== Proteins near LSD1 (KDM1A) in human HEK293T cells by BioID (rows 1–191 of 383) ==

LSD1 (KDM1A) is a histone H3K4/K9 demethylase that works mainly within the CoREST corepressor complex alongside CoREST proteins and HDAC1/2. BioID fuses a promiscuous biotin ligase (BirA*) to a bait so that proteins within roughly 10 nm get biotinylated and can be captured on streptavidin. Here HEK293T cells transiently expressing BirA*-LSD1 were labelled with biotin and compared with cells expressing a nuclear-localised BirA* alone, which reports background nuclear labelling.

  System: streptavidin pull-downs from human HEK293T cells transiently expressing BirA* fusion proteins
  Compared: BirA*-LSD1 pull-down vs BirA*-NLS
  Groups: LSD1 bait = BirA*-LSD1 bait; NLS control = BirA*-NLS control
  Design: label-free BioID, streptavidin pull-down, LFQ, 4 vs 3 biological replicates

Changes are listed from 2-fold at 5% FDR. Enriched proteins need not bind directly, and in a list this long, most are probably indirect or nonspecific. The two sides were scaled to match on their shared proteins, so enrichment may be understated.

Of 2646 proteins compared, 383 were enriched.

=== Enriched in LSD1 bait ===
symbol,description,factor,replicates agreeing,q
KDM1A,Lysine-specific histone demethylase 1A,1700×,4/4,1e-07
RCOR3,REST corepressor 3,220×,4/4,2e-05
ZNF217,Zinc finger protein 217,91×,4/4,2e-06
SFMBT1,Scm-like with four MBT domains protein 1,58×,4/4,5e-06
RAI14,Ankycorbin,52×,4/4,5e-06
ERC1,ELKS/Rab6-interacting/CAST family member 1,49×,4/4,4e-06
RCOR1,REST corepressor 1,25×,4/4,1e-05
ZNF516,Zinc finger protein 516,24×,4/4,5e-06
GSE1,Genetic suppressor element 1,23×,4/4,7e-06
IFT74,Intraflagellar transport protein 74 homolog,18×,4/4,4e-05
CASP8AP2,CASP8-associated protein 2,14×,4/4,5e-06
TP53BP2,Apoptosis-stimulating of p53 protein 2,13×,4/4,9e-05
RREB1,Ras-responsive element-binding protein 1,13×,4/4,2e-05
ATG2B,Autophagy-related protein 2 homolog B,11×,4/4,5e-06
CIP2A,Protein CIP2A,11×,4/4,2e-05
PHF21A,PHD finger protein 21A,11×,4/4,0.0001
HSPB1,Heat shock protein beta-1,10×,4/4,7e-06
CSTPP1,Centriolar satellite-associated tubulin polyglutamylase complex regulator 1,8.9×,4/4,1e-05
SIN3B,Paired amphipathic helix protein Sin3b,8.8×,4/4,0.0004
UBR5,E3 ubiquitin-protein ligase UBR5,8.1×,4/4,1e-05
MRTFB,Myocardin-related transcription factor B,7.7×,4/4,5e-06
TPR,Nucleoprotein TPR,7.5×,4/4,5e-06
HIVEP1,,7.3×,4/4,0.0002
HAUS6,HAUS augmin-like complex subunit 6,7.2×,4/4,8e-06
SQSTM1,Sequestosome-1,7×,4/4,0.0002
ZMYM2,Zinc finger MYM-type protein 2,6.8×,4/4,1e-05
BUB1,Mitotic checkpoint serine/threonine-protein kinase BUB1,6.2×,4/4,3e-05
RPL38,Large ribosomal subunit protein eL38,5.8×,4/4,2e-05
TTC28,Tetratricopeptide repeat protein 28,5.8×,4/4,0.0002
TBK1,Serine/threonine-protein kinase TBK1,5.7×,4/4,2e-05
KIF20B,Kinesin-like protein KIF20B,5.7×,4/4,7e-05
RUFY1,RUN and FYVE domain-containing protein 1,5.5×,4/4,3e-05
CENPF,Centromere protein F,5.3×,4/4,0.002
MCCC2,"Methylcrotonoyl-CoA carboxylase beta chain, mitochondrial",5.2×,4/4,6e-05
MTR,Methionine synthase,5.1×,4/4,0.0003
ZFYVE16,Zinc finger FYVE domain-containing protein 16,5.1×,4/4,2e-05
TMF1,TATA element modulatory factor,5.1×,4/4,0.001
USP24,Ubiquitin carboxyl-terminal hydrolase 24,5.1×,4/4,6e-05
BIRC6,Dual E2 ubiquitin-conjugating enzyme/E3 ubiquitin-protein ligase BIRC6,5×,4/4,0.0006
NEK9,Serine/threonine-protein kinase Nek9,4.9×,4/4,6e-06
TXNL1,Thioredoxin-like protein 1,4.9×,4/4,6e-06
GIGYF2,GRB10-interacting GYF protein 2,4.8×,4/4,1e-05
RNF40,E3 ubiquitin-protein ligase BRE1B,4.7×,4/4,1e-05
HDAC5,Histone deacetylase 5,4.6×,4/4,4e-05
KEAP1,Kelch-like ECH-associated protein 1,4.6×,4/4,0.0001
KIF15,Kinesin-like protein KIF15,4.5×,4/4,0.002
PCM1,Pericentriolar material 1 protein,4.5×,4/4,0.0001
KIF18A,Kinesin-like protein KIF18A,4.5×,4/4,0.003
PSMD1,26S proteasome non-ATPase regulatory subunit 1,4.4×,4/4,5e-05
TRIP13,Pachytene checkpoint protein 2 homolog,4.3×,4/4,0.001
ZBTB33,Transcriptional regulator Kaiso,4.3×,4/4,4e-05
LRBA,Lipopolysaccharide-responsive and beige-like anchor protein,4.2×,4/4,5e-05
DCTN1,Dynactin subunit 1,4.2×,4/4,7e-05
NSFL1C,NSFL1 cofactor p47,4.1×,4/4,2e-05
CRK,Adapter molecule crk,4.1×,4/4,4e-05
RUVBL1,RuvB-like 1,4×,4/4,5e-06
FLNA,Filamin-A,4×,4/4,2e-05
GNE,Bifunctional UDP-N-acetylglucosamine 2-epimerase/N-acetylmannosamine kinase,3.9×,3/3,0.001
TANGO6,Transport and Golgi organization protein 6 homolog,3.9×,4/4,6e-05
CLPX,"ATP-dependent clpX-like chaperone, mitochondrial",3.9×,4/4,0.0004
CKAP5,Cytoskeleton-associated protein 5,3.8×,4/4,9e-06
ZDBF2,DBF4-type zinc finger-containing protein 2,3.8×,4/4,8e-05
MOCS3,Adenylyltransferase and sulfurtransferase MOCS3,3.8×,4/4,0.002
ZMYM3,Zinc finger MYM-type protein 3,3.7×,4/4,0.0003
KLC1,Kinesin light chain 1,3.7×,4/4,0.0003
DCP1A,mRNA-decapping enzyme 1A,3.7×,4/4,0.0002
CCDC85C,Coiled-coil domain-containing protein 85C,3.6×,4/4,0.0003
FAM91A1,Protein FAM91A1,3.6×,4/4,0.0009
COPG2,Coatomer subunit gamma-2,3.6×,4/4,4e-05
IRAK1,Interleukin-1 receptor-associated kinase 1,3.5×,4/4,0.0001
ZNF592,Zinc finger protein 592,3.5×,4/4,0.002
L3MBTL3,Lethal(3)malignant brain tumor-like protein 3,3.5×,4/4,0.002
UTRN,Utrophin,3.4×,4/4,0.0008
DVL2,Segment polarity protein dishevelled homolog DVL-2,3.4×,4/4,0.0001
RAPGEF6,Rap guanine nucleotide exchange factor 6,3.4×,4/4,0.0006
SEC16A,Protein transport protein Sec16A,3.4×,4/4,0.0002
NUP210,Nuclear pore membrane glycoprotein 210,3.4×,4/4,0.01
PHF12,PHD finger protein 12,3.3×,4/4,0.002
USP34,Ubiquitin carboxyl-terminal hydrolase 34,3.3×,4/4,0.0004
OBI1,ORC ubiquitin ligase 1,3.3×,4/4,7e-05
DOCK7,Dedicator of cytokinesis protein 7,3.3×,4/4,7e-05
AHNAK,Neuroblast differentiation-associated protein AHNAK,3.3×,4/4,0.001
GAPVD1,GTPase-activating protein and VPS9 domain-containing protein 1,3.3×,4/4,0.0001
FBRS,Probable fibrosin-1,3.3×,4/4,0.0002
AKAP1,"A-kinase anchor protein 1, mitochondrial",3.3×,4/4,0.0001
WDCP,WD repeat and coiled-coil-containing protein,3.3×,4/4,0.002
HSPA1B/HSPA1A,Heat shock 70 kDa protein 1B,3.2×,4/4,2e-05
PTPN13,Tyrosine-protein phosphatase non-receptor type 13,3.2×,4/4,0.0003
NDUFS1,"NADH-ubiquinone oxidoreductase 75 kDa subunit, mitochondrial",3.2×,4/4,0.009
KMT2B,Histone-lysine N-methyltransferase 2B,3.2×,4/4,0.0004
HMMR,Hyaluronan mediated motility receptor,3.2×,3/3,0.006
NOL4,Nucleolar protein 4,3.1×,4/4,0.02
RFLNB,Refilin-B,3.1×,4/4,0.005
LMNB1,Lamin-B1,3.1×,4/4,0.007
PSMC4,26S proteasome regulatory subunit 6B,3.1×,4/4,0.0005
MYH9,Myosin-9,3.1×,4/4,0.0001
DSP,Desmoplakin,3.1×,4/4,0.0002
RANBP2,E3 SUMO-protein ligase RanBP2,3×,4/4,3e-05
ABCD3,ATP-binding cassette sub-family D member 3,3×,4/4,0.0002
AKAP12,A-kinase anchor protein 12,3×,4/4,0.0004
WDR26,WD repeat-containing protein 26,3×,4/4,0.0006
SKA3,Spindle and kinetochore-associated protein 3,3×,4/4,0.0003
PIGK,GPI-anchor transamidase,3×,4/4,0.003
E2F6,Transcription factor E2F6,3×,4/4,0.002
DENND4C,DENN domain-containing protein 4C,3×,4/4,0.001
NEFM,Neurofilament medium polypeptide,2.9×,4/4,0.0004
DVL1/DVL1P1,Segment polarity protein dishevelled homolog DVL-1,2.9×,4/4,0.002
STRN,Striatin,2.9×,4/4,0.01
NUP133,Nuclear pore complex protein Nup133,2.9×,4/4,0.0003
KDM2B,Lysine-specific demethylase 2B,2.9×,4/4,0.0009
RAF1,RAF proto-oncogene serine/threonine-protein kinase,2.9×,4/4,0.001
CD2AP,CD2-associated protein,2.9×,4/4,3e-05
SCRIB,Protein scribble homolog,2.9×,4/4,0.001
ANAPC1,Anaphase-promoting complex subunit 1,2.9×,4/4,0.0006
PYCR3,Pyrroline-5-carboxylate reductase 3,2.9×,4/4,0.0003

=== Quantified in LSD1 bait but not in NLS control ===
gene name,protein name,replicates detected
HSPA6,Heat shock 70 kDa protein 6,4/4
LRRC49,Leucine-rich repeat-containing protein 49,4/4
ELP6,Elongator complex protein 6,4/4
RCOR2,REST corepressor 2,4/4
LRCH3,DISP complex protein LRCH3,4/4
RBM11,Splicing regulator RBM11,4/4
EPS15,Epidermal growth factor receptor substrate 15,4/4
SLAIN1,SLAIN motif-containing protein 1,4/4
NAV1,Neuron navigator 1,4/4
GPRASP2,G-protein coupled receptor-associated sorting protein 2,4/4
PDXDC1,Pyridoxal-dependent decarboxylase domain-containing protein 1,4/4
PCNT,Pericentrin,4/4
DDHD1,Phospholipase DDHD1,4/4
CAMSAP3,Calmodulin-regulated spectrin-associated protein 3,4/4
NUCB2,Nucleobindin-2,4/4
RASSF7,Ras association domain-containing protein 7,4/4
CDC23,Cell division cycle protein 23 homolog,4/4
CEP131,Centrosomal protein of 131 kDa,4/4
TANK,TRAF family member-associated NF-kappa-B activator,4/4
AFTPH,Aftiphilin,4/4
CCDC88A,Girdin,4/4
ZBTB1,Zinc finger and BTB domain-containing protein 1,4/4
KDM5A,Lysine-specific demethylase 5A,4/4
PRKAB1,5'-AMP-activated protein kinase subunit beta-1,4/4
WDR62,WD repeat-containing protein 62,4/4
DIAPH3,Protein diaphanous homolog 3,4/4
RABEP1,Rab GTPase-binding effector protein 1,4/4
GIT2,ARF GTPase-activating protein GIT2,4/4
PTK2,Focal adhesion kinase 1,4/4
POM121,Nuclear envelope pore membrane protein POM 121,4/4
OFD1,Centriole and centriolar satellite protein OFD1,4/4
CRYBG3,Very large A-kinase anchor protein,4/4
SPICE1,Spindle and centriole-associated protein 1,4/4
HOMEZ,Homeobox and leucine zipper protein Homez,4/4
MYO1B,Unconventional myosin-Ib,4/4
CEP192,Centrosomal protein 192,4/4
ARHGEF10,Rho guanine nucleotide exchange factor 10,4/4
BCL7A,B-cell CLL/lymphoma 7 protein family member A,4/4
MED27,Mediator of RNA polymerase II transcription subunit 27,4/4
PIPSL,Putative PIP5K1A and PSMD4-like protein,4/4
GCC2,GRIP and coiled-coil domain-containing protein 2,4/4
ARRB2,Beta-arrestin-2,4/4
VPS13C,Intermembrane lipid transfer protein VPS13C,4/4
OTUD4,OTU domain-containing protein 4,4/4
PIK3R4,Phosphoinositide 3-kinase regulatory subunit 4,4/4
SPTLC2,Serine palmitoyltransferase 2,4/4
SATB1,DNA-binding protein SATB1,4/4
MAEA,E3 ubiquitin-protein transferase MAEA,4/4
TCF3,Transcription factor E2-alpha,4/4
WDR41,WD repeat-containing protein 41,4/4
ANKRD52,Serine/threonine-protein phosphatase 6 regulatory ankyrin repeat subunit C,4/4
TRIM27,Zinc finger protein RFP,4/4
MACF1,"Microtubule-actin cross-linking factor 1, isoforms 1/2/3/4/5",4/4
N4BP2,NEDD4-binding protein 2,4/4
ZFPM2,Zinc finger protein ZFPM2,4/4
MAGI1,"Membrane-associated guanylate kinase, WW and PDZ domain-containing protein 1",4/4
USP38,Ubiquitin carboxyl-terminal hydrolase 38,4/4
CEP85,Centrosomal protein of 85 kDa,4/4
MPHOSPH9,M-phase phosphoprotein 9,4/4
HAUS8,HAUS augmin-like complex subunit 8,4/4
MAP1A,Microtubule-associated protein 1A,4/4
FASTKD5,"FAST kinase domain-containing protein 5, mitochondrial",4/4
FLNC,Filamin-C,4/4
MYT1,Myelin transcription factor 1,4/4
HAUS5,HAUS augmin-like complex subunit 5,4/4
PDE4DIP,Myomegalin,4/4
PHF21B,PHD finger protein 21B,4/4
PPM1B/PPM1A,Protein phosphatase 1B,4/4
GCC1,GRIP and coiled-coil domain-containing protein 1,4/4
SLC25A4,ADP/ATP translocase 1,4/4
SRR,Serine racemase,4/4
RPAP1,RNA polymerase II-associated protein 1,4/4
ILVBL,,4/4
PEX5,Peroxisomal targeting signal 1 receptor,4/4
HERC2,E3 ubiquitin-protein ligase HERC2,4/4
TOB2,Protein Tob2,4/4

Apart from the bait itself, the most enriched proteins include known CoREST components: RCOR1, RCOR2 and RCOR3, PHF21A, GSE1, ZNF217, ZNF516 and RREB1, together with SFMBT1, which is known to partner LSD1–CoREST. BioID reports proximity rather than direct binding, and the bait was overexpressed transiently, so cytoplasmic and centrosomal hits may reflect labelling before nuclear import.